## Escherichia coli Putative glycosyltransferase WbbK (wbbK)

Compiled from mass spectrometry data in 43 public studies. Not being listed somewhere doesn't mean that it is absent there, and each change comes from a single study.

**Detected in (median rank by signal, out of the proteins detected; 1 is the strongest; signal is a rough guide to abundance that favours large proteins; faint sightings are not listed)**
- cultured cells (Escherichia coli with Escherichia virus T7) [rank 380 of 2700 (1 study)]
- cultured cells [rank 770 of 1900 (33 studies, middle half 590 to 1000)]
- biofilm [rank 990 of 2100 (2 studies, 890 to 1100)]
- cultured cells (Escherichia coli with Escherichia phage hildybeyeler) [rank 1500 of 2400 (1 study)]

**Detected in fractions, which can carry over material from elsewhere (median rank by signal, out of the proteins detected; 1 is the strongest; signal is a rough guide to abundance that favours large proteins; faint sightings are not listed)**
- cultured cells, membrane vesicles, gradient fraction 4 [rank 99 of 2000 (1 study)]
- cultured cells, membrane vesicles, gradient fraction 5 [rank 110 of 2000 (1 study)]
- cultured cells, membrane vesicles, gradient fraction 3 [rank 110 of 1600 (1 study)]
- cultured cells, membrane vesicles, gradient fraction 6 [rank 170 of 2000 (1 study)]
- cultured cells, membranes [rank 190 of 2000 (1 study)]
- cultured cells, Tris/SDS-soluble fraction [rank 120 of 650 (1 study)]
- cultured cells, Tris/Triton X-100-soluble fraction [rank 150 of 820 (1 study)]
- cultured cells, membrane vesicles, gradient fraction 7 [rank 250 of 2000 (1 study)]
- cultured cells, membrane vesicles, gradient fraction 11 [rank 260 of 1900 (1 study)]
- cultured cells, membrane vesicles, gradient fraction 8 [rank 390 of 2000 (1 study)]
- cultured cells, insoluble fraction [rank 460 of 2000 (2 studies, 440 to 490)]

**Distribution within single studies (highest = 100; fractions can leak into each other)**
- fractions of cultured cells: membrane vesicles, gradient fraction 4 100, membrane vesicles, gradient fraction 3 85, membrane vesicles, gradient fraction 5 83, membrane vesicles, gradient fraction 6 59, down to membrane vesicles 25
- fractions of cultured cells: Tris/SDS-soluble fraction 100, Tris/Triton X-100-soluble fraction 90

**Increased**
- periplasmic hGH production (DsbA signal peptide) vs empty vector, in Escherichia coli W3110 Δrha cells carrying a rhamnose-inducible expression vector, grown in LB: 2.2x (n=3)
- periplasmic hGH production (Hbp signal peptide) vs empty vector, in Escherichia coli W3110 Δrha cells carrying a rhamnose-inducible expression vector, grown in LB: 3.1x (n=3)
- periplasmic hGH production (OmpA signal peptide) vs empty vector, in Escherichia coli W3110 Δrha cells carrying a rhamnose-inducible expression vector, grown in LB: 2.1x (n=3)
- 90 min outgrowth vs stationary phase (0 min), in Escherichia coli K-12 cells growing in LB: 5.5x (n=2)
- hfq deletion vs wild type, in Escherichia coli K-12 MG1655 cells grown in Gutnick minimal medium and nitrogen-starved for 24 h: 1.9x (n=3)
- glucose plus casamino acids vs glucose only, strain LY177, in Escherichia coli cells grown in M9 minimal medium: 1.7x (n=3)

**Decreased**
- editing-deficient IleRS vs wild-type IleRS, both with clpB deletion and valine added, in Escherichia coli K-12 cells: 1.6x (n=4)
- valine added vs no addition, editing-deficient IleRS with clpB deletion, in Escherichia coli K-12 cells: 1.7x (n=4)
- valine added vs no addition, editing-deficient IleRS, in Escherichia coli K-12 cells: 1.7x (n=4)
- norvaline added vs no addition, editing-deficient IleRS, in Escherichia coli K-12 cells: 1.6x (n=4)
- periplasmic hGH production (PhoA signal peptide) vs empty vector, in Escherichia coli W3110 Δrha cells carrying a rhamnose-inducible expression vector, grown in LB: 1.6x (n=3)
- rpoB H526Y mutant vs wild type, in Escherichia coli MG1655 cultures grown to mid-log phase: 2.3x (n=3)
- early stationary phase vs exponential phase, in Escherichia coli K-12 DH5α cells grown in M9LB medium: 1.4x (n=3)
- early stationary phase vs exponential phase, in OOPS interphase (protein-RNA adducts) from UV-cross-linked Escherichia coli K-12 DH5α cells grown in M9LB medium: 1.6x (n=3)
- strain LY177 vs strain BW25113, both in glucose, in Escherichia coli cells grown in M9 minimal medium: 1.8x (n=3)
- tolC ybjP double deletion vs wild type, exponential phase, in Escherichia coli BW25113 cells grown in Mueller Hinton broth, exponential phase: 1.8x (n=3)

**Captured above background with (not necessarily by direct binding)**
- RpoB-SPA pull-down vs untagged K12 mock pull-down, in anti-FLAG pull-downs from Escherichia coli K12 lysate with TEV elution: 2.1x (n=3, technical repeats)

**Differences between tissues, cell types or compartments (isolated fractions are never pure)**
- Tris/Triton X-100-soluble fraction vs Tris-soluble fraction, in Escherichia coli K-12 MG1655 cells grown in LB to early stationary phase: quantified only in Triton-soluble (n=3)
- Tris/SDS-soluble fraction vs Tris-soluble fraction, in Escherichia coli K-12 MG1655 cells grown in LB to early stationary phase: quantified only in SDS-soluble (n=3)